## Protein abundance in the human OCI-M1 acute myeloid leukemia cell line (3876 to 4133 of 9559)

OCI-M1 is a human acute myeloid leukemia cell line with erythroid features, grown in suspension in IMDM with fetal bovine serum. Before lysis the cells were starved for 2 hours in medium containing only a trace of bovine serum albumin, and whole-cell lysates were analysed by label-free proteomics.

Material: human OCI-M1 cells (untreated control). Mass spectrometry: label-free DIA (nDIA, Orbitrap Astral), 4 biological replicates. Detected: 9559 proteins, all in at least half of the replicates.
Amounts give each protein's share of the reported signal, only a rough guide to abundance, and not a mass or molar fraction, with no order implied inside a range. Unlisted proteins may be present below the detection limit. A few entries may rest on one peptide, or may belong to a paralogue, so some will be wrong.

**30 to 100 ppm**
gene	name
ALG8	Dolichyl pyrophosphate Glc1Man9GlcNAc2 alpha-1,3-glucosyltransferase
ATG5	Autophagy protein 5
CCNA2	Cyclin-A2
CMC2	COX assembly mitochondrial protein 2 homolog
DDX28	Probable ATP-dependent RNA helicase DDX28
EMC4	ER membrane protein complex subunit 4
UBP1	Upstream-binding protein 1

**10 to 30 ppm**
gene	description
ABCB1	ATP-dependent translocase ABCB1
ABCC1	Multidrug resistance-associated protein 1
ABHD12	Lysophosphatidylserine lipase ABHD12
ABHD5	1-acylglycerol-3-phosphate O-acyltransferase ABHD5
ABI1	Abl interactor 1
ACSF3	Malonate--CoA ligase ACSF3, mitochondrial
ACSL6	Long-chain-fatty-acid--CoA ligase 6
ADNP2	Activity-dependent neuroprotector homeobox protein 2
AGPAT1	1-acyl-sn-glycerol-3-phosphate acyltransferase alpha
AHSP	Alpha-hemoglobin-stabilizing protein
ALG9	Alpha-1,2-mannosyltransferase ALG9
ANAPC2	Anaphase-promoting complex subunit 2
APLP2	Amyloid beta precursor like protein 2
ARAF	Serine/threonine-protein kinase A-Raf
ARFGAP3	ADP-ribosylation factor GTPase-activating protein 3
ARHGEF7	Rho guanine nucleotide exchange factor 7
ARIH2	E3 ubiquitin-protein ligase ARIH2
ATF7IP	Activating transcription factor 7-interacting protein 1
ATP5F1E/ATP5F1EP2	ATP synthase F(1) complex subunit epsilon, mitochondrial
ATP6V1D	V-type proton ATPase subunit D
B3GALT6	Beta-1,3-galactosyltransferase 6
B4GALT1	Beta-1,4-galactosyltransferase 1
BAZ1A	Bromodomain adjacent to zinc finger domain protein 1A
BDH2	Dehydrogenase/reductase SDR family member 6
BIN1	Myc box-dependent-interacting protein 1
BLOC1S2	Biogenesis of lysosome-related organelles complex 1 subunit 2
BUD23	18S rRNA (guanine-N(7))-methyltransferase
C2CD5	C2 domain-containing protein 5
CALCOCO2	Calcium-binding and coiled-coil domain-containing protein 2
CAMK2D	Calcium/calmodulin-dependent protein kinase type II subunit delta
CD46	Membrane cofactor protein
CDK7	Cyclin-dependent kinase 7
CERT1	Ceramide transfer protein
CHEK1	Serine/threonine-protein kinase Chk1
CHKA	Choline kinase alpha
CHMP2A	Charged multivesicular body protein 2a
CHMP6	Charged multivesicular body protein 6
CLC	Galectin-10
CMTM6	CKLF-like MARVEL transmembrane domain-containing protein 6
CMTR1	Cap-specific mRNA (nucleoside-2'-O-)-methyltransferase 1
COG1	Conserved oligomeric Golgi complex subunit 1
COMMD9	COMM domain-containing protein 9
CORO2A	Coronin-2A
COX7C	Cytochrome c oxidase subunit 7C, mitochondrial
CPQ	Carboxypeptidase Q
CREBBP	CREB-binding protein
CRLF3	Cytokine receptor-like factor 3
CST7	Cystatin-F
CTDP1	RNA polymerase II subunit A C-terminal domain phosphatase
CTNNB1	Catenin beta-1
CTU1	Cytoplasmic tRNA 2-thiolation protein 1
DCUN1D4	DCN1-like protein 4
DHODH	Dihydroorotate dehydrogenase (quinone), mitochondrial
DHRS1	Dehydrogenase/reductase SDR family member 1
DHRS7B	Dehydrogenase/reductase SDR family member 7B
DNAJB4	DnaJ homolog subfamily B member 4
DNAJC12	DnaJ homolog subfamily C member 12
DNAJC17	DnaJ homolog subfamily C member 17
DPH1	2-(3-amino-3-carboxypropyl)histidine synthase subunit 1
DST	Dystonin
DUS3L	tRNA-dihydrouridine(47) synthase [NAD(P)(+)]-like
DVL2	Segment polarity protein dishevelled homolog DVL-2
ECD	Protein ecdysoneless homolog
EIF1AX	Eukaryotic translation initiation factor 1A, X-chromosomal
ELP4	Elongator complex protein 4
ELP5	Elongator complex protein 5
EML6	Echinoderm microtubule-associated protein-like 6
EPB41L1	Band 4.1-like protein 1
ERAL1	GTPase Era, mitochondrial
ERCC6L	DNA excision repair protein ERCC-6-like
ERLEC1	Endoplasmic reticulum lectin 1
ETFDH	Electron transfer flavoprotein-ubiquinone oxidoreductase, mitochondrial
ETV6	Transcription factor ETV6
FAHD2A	Oxaloacetate tautomerase FAHD2A, mitochondrial
FAM20B	Glycosaminoglycan xylosylkinase
FANCD2	Fanconi anemia group D2 protein
FERMT2	Fermitin family homolog 2
FKBP15	FK506-binding protein 15
FN1	Fibronectin
GAL	Galanin peptides
GCHFR	GTP cyclohydrolase 1 feedback regulatory protein
GDAP1	Ganglioside-induced differentiation-associated protein 1
GGA1	ADP-ribosylation factor-binding protein GGA1
GIT2	ARF GTPase-activating protein GIT2
GLE1	mRNA export factor GLE1
GNL3L	Guanine nucleotide-binding protein-like 3-like protein
GNPAT	Dihydroxyacetone phosphate acyltransferase
GOLGA3	Golgin subfamily A member 3
GON7	EKC/KEOPS complex subunit GON7
GPR89A/GPR89B	Golgi pH regulator A
GPSM3	G-protein-signaling modulator 3
GSTT1	Glutathione S-transferase theta-1
GSTZ1	Maleylacetoacetate isomerase
GUF1	Translation factor GUF1, mitochondrial
HACD4	Very-long-chain (3R)-3-hydroxyacyl-CoA dehydratase 4
HSD17B7	3-keto-steroid reductase/17-beta-hydroxysteroid dehydrogenase 7
ID1	DNA-binding protein inhibitor ID-1
IER5	Immediate early response gene 5 protein
IKBKG	NF-kappa-B essential modulator
INTS5	Integrator complex subunit 5
INTS8	Integrator complex subunit 8
IRF2BPL	Probable E3 ubiquitin-protein ligase IRF2BPL
ISCU	Iron-sulfur cluster assembly enzyme ISCU
ITSN1	Intersectin-1
KDM3A	Lysine-specific demethylase 3A
KDM5D	Lysine-specific demethylase 5D
KIF15	Kinesin-like protein KIF15
KIN	DNA/RNA-binding protein KIN17
KRAS	GTPase KRas
KRT1	Keratin, type II cytoskeletal 1
LATS1	Serine/threonine-protein kinase LATS1
LCMT1	Leucine carboxyl methyltransferase 1
LEO1	RNA polymerase-associated protein LEO1
LRCH3	DISP complex protein LRCH3
MAD1L1	Mitotic spindle assembly checkpoint protein MAD1
MAN2B1	Lysosomal alpha-mannosidase
MAP2K7	Dual specificity mitogen-activated protein kinase kinase 7
MAPK10	Mitogen-activated protein kinase 10
MAPRE3	Microtubule-associated protein RP/EB family member 3
MCUR1	Mitochondrial calcium uniporter regulator 1
MEAF6	Chromatin modification-related protein MEAF6
MED12	Mediator of RNA polymerase II transcription subunit 12
MED17	Mediator of RNA polymerase II transcription subunit 17
MEF2D	Myocyte-specific enhancer factor 2D
MICU2	Calcium uptake protein 2, mitochondrial
MLKL	Mixed lineage kinase domain-like protein
MRPL30	Large ribosomal subunit protein uL30m
MT-ATP8	ATP synthase F(0) complex subunit 8
MT-ND1	NADH-ubiquinone oxidoreductase chain 1
MYO1D	Unconventional myosin-Id
NARF	Nuclear prelamin A recognition factor
NCF4	Neutrophil cytosol factor 4
NDUFAF1	Complex I intermediate-associated protein 30, mitochondrial
NDUFB8	NADH dehydrogenase [ubiquinone] 1 beta subcomplex subunit 8, mitochondrial
NEBL	Nebulette
NEU1	Sialidase-1
NGLY1	Peptide-N(4)-(N-acetyl-beta-glucosaminyl)asparagine amidase
NME7	Nucleoside diphosphate kinase homolog 7
NOTCH2	Neurogenic locus notch homolog protein 2
NR2C2AP	Nuclear receptor 2C2-associated protein
NRF1	Nuclear respiratory factor 1
NT5C3A	Cytosolic 5'-nucleotidase 3A
NT5DC1	5'-nucleotidase domain-containing protein 1
NUB1	NEDD8 ultimate buster 1
NUCB1	Nucleobindin-1
NUDCD3	NudC domain-containing protein 3
NUDT1	Oxidized purine nucleoside triphosphate hydrolase
NUMB	Protein numb homolog
NUSAP1	Nucleolar and spindle-associated protein 1
ORMDL1	ORM1-like protein 1
OSBPL11	Oxysterol-binding protein-related protein 11
OSBPL1A	Oxysterol-binding protein-related protein 1
OSBPL3	Oxysterol-binding protein-related protein 3
OXR1	Oxidation resistance protein 1
P3H4	Endoplasmic reticulum protein SC65
PAK4	Serine/threonine-protein kinase PAK 4
PCBP3	Poly(rC)-binding protein 3
PCNT	Pericentrin
PDP1	[Pyruvate dehydrogenase [acetyl-transferring]]-phosphatase 1, mitochondrial
PDRG1	p53 and DNA damage-regulated protein 1
PHKG2	Phosphorylase b kinase gamma catalytic chain, liver/testis isoform
PIR	Pirin
PLEKHA2	Pleckstrin homology domain-containing family A member 2
PLEKHF2	Pleckstrin homology domain-containing family F member 2
PLP2	Proteolipid protein 2
POLA2	DNA polymerase alpha subunit B
POM121C	Nuclear envelope pore membrane protein POM 121C
PPP6R1	Serine/threonine-protein phosphatase 6 regulatory subunit 1
PSME3IP1	PSME3-interacting protein
PSTPIP2	Proline-serine-threonine phosphatase-interacting protein 2
PTPRA	Receptor-type tyrosine-protein phosphatase alpha
RAB27B	Ras-related protein Rab-27B
RAB33B	Ras-related protein Rab-33B
RABEPK	Rab9 effector protein with kelch motifs
RABGAP1L	Rab GTPase-activating protein 1-like
RASA1	Ras GTPase-activating protein 1
RBBP9	Serine hydrolase RBBP9
REEP4	Receptor expression-enhancing protein 4
RETREG3	Reticulophagy regulator 3
RIOK1	Serine/threonine-protein kinase RIO1
RMC1	Regulator of MON1-CCZ1 complex
RNF114	E3 ubiquitin-protein ligase RNF114
RNF169	E3 ubiquitin-protein ligase RNF169
RNF213	E3 ubiquitin-protein ligase RNF213
RNF214	RING finger protein 214
RNGTT	mRNA-capping enzyme
RWDD1	RWD domain-containing protein 1
SAP130	Histone deacetylase complex subunit SAP130
SDHD	Succinate dehydrogenase [ubiquinone] cytochrome b small subunit, mitochondrial
SETDB1	Histone-lysine N-methyltransferase SETDB1
SGF29	SAGA-associated factor 29
SH3BP1	SH3 domain-binding protein 1
SHC1	SHC-transforming protein 1
SHTN1	Shootin-1
SLC25A17	Peroxisomal membrane protein PMP34
SLC30A1	Proton-coupled zinc antiporter SLC30A1
SLC33A1	Acetyl-coenzyme A transporter 1
SLC35F6	Solute carrier family 35 member F6
SLC39A14	Metal cation symporter ZIP14
SMAD1	Mothers against decapentaplegic homolog 1
SMAD2	Mothers against decapentaplegic homolog 2
SMG1	Serine/threonine-protein kinase SMG1
SMIM1	Small integral membrane protein 1
SNTB2	Beta-2-syntrophin
SNX15	Sorting nexin-15
SPAST	Spastin
SPG7	Mitochondrial inner membrane m-AAA protease component paraplegin
SPIN1	Spindlin-1
SPINT2	Kunitz-type protease inhibitor 2
SSU72	RNA polymerase II subunit A C-terminal domain phosphatase SSU72
STAG1	Cohesin subunit SA-1
STAMBP	STAM-binding protein
STAT5B	Signal transducer and activator of transcription 5B
STK39	STE20/SPS1-related proline-alanine-rich protein kinase
SURF2	Surfeit locus protein 2
SVIP	Small VCP/p97-interacting protein
TAF9	Transcription initiation factor TFIID subunit 9
TANC1	Protein TANC1
TBP	TATA-box-binding protein
TCAF1	TRPM8 channel-associated factor 1
TERF2	Telomeric repeat-binding factor 2
TEX2	Testis-expressed protein 2
THADA	tRNA (32-2'-O)-methyltransferase regulator THADA
TMED8	Protein TMED8
TMEM192	Transmembrane protein 192
TMEM201	Transmembrane protein 201
TNFAIP8L2	Tumor necrosis factor alpha-induced protein 8-like protein 2
TOX3	TOX high mobility group box family member 3
TRIM22	E3 ubiquitin-protein ligase TRIM22
TRIM56	E3 ubiquitin-protein ligase TRIM56
TRIP4	Activating signal cointegrator 1
TSEN15	tRNA-splicing endonuclease subunit Sen15
TXNDC9	Thioredoxin domain-containing protein 9
UBAC2	Ubiquitin-associated domain-containing protein 2
UBAP1	Ubiquitin-associated protein 1
UBAP2	Ubiquitin-associated protein 2
UBXN6	UBX domain-containing protein 6
UQCC2	Ubiquinol-cytochrome c reductase complex assembly factor 2
USF1	Upstream stimulatory factor 1
USP19	Ubiquitin carboxyl-terminal hydrolase 19
USP3	Ubiquitin carboxyl-terminal hydrolase 3
VIPAS39	Spermatogenesis-defective protein 39 homolog
VPS26C	Vacuolar protein sorting-associated protein 26C
VPS37A	Vacuolar protein sorting-associated protein 37A
VPS50	Syndetin
WIZ	Protein Wiz
XRCC4	DNA repair protein XRCC4
XRN1	5'-3' exoribonuclease 1
ZC3H4	Zinc finger CCCH domain-containing protein 4
ZNHIT2	Zinc finger HIT domain-containing protein 2
ZNHIT6	Box C/D snoRNA protein 1